**PDAP1 – PDGFA associated protein 1, Bos taurus**

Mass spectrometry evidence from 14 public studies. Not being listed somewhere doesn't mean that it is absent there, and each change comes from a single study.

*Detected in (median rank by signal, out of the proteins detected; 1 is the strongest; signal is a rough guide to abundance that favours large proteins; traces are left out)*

myoblasts | no. 260 of 4800 (1 study)
testis | no. 360 of 4400 (1 study)
MDBK cells (Bos taurus with Caprine alphaherpesvirus 1) | no. 460 of 3100 (1 study)
MDBK cells | no. 480 of 3100 (1 study)
vitreous humor | no. 330 of 1200 (1 study)
anterior pituitary | no. 980 of 3800 (1 study)
cumulus cells | no. 760 of 2100 (1 study)
blastocyst | no. 870 of 2200 (2 studies, 860 to 880)
corpus luteum | no. 830 of 1700 (1 study)
endometrial epithelial cells | no. 900 of 1700 (1 study)
rumen epithelium | no. 1300 of 3000 (1 study)
arcuate nucleus | no. 1600 of 4300 (1 study)
4-6 cell embryo | no. 1100 of 1600 (1 study)
8-12 cell embryo | no. 1100 of 1600 (1 study)
granulosa cells | no. 1900 of 4100 (1 study)
kidney | no. 3000 of 5200 (1 study)

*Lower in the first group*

pregnancy month >7 vs month 1-2 [corpus luteum of German Fleckvieh dairy cows]: 2× (n=8)
conventional differentiation medium vs undifferentiated myoblasts in myoblast medium [primary bovine myoblast lines derived from skeletal muscle and expanded in culture]: 1.8× (n=2)